## Saccharomyces cerevisiae Pre-mRNA-splicing factor 6 (PRP6)

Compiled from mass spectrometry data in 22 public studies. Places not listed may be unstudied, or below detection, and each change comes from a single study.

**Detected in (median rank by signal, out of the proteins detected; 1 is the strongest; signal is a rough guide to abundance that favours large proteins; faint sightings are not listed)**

- meiotic cells — rank 1100 of 2600 (1 study)
- cultured cells — rank 2100 of 3800 (19 studies, middle half 1700 to 2400)

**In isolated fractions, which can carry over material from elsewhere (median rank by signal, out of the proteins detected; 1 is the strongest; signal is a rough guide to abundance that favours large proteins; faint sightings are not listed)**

- cultured cells, 78,000 g pellet — rank 190 of 2800 (1 study)
- cultured cells, 24,000 g pellet — rank 300 of 3400 (1 study)
- cultured cells, chromatin — rank 690 of 4600 (1 study)
- cultured cells, 12,000 g pellet — rank 640 of 3600 (1 study)
- cultured cells, cytosol — rank 750 of 2600 (1 study)
- cultured cells, 6,000 g pellet — rank 1100 of 4000 (1 study)

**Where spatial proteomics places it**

- nucleus — yeast cells

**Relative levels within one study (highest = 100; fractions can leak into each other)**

- fractions of cultured cells: 78,000 g pellet 100, 24,000 g pellet 84, 12,000 g pellet 35, cytosol 23, down to 1,000 g pellet 7

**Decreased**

- Saccharomyces cerevisiae chemostat cultures at dilution rate 0.2 per hour; nitrogen limitation (C/N 50) vs carbon limitation: 1.3× (n=2)

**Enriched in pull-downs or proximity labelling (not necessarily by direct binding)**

- TAP-tag purifications from Saccharomyces cerevisiae cells vs total protein extract of Saccharomyces cerevisiae cells; Lsm7-TAP pull-down vs total extract: 970× (n=3)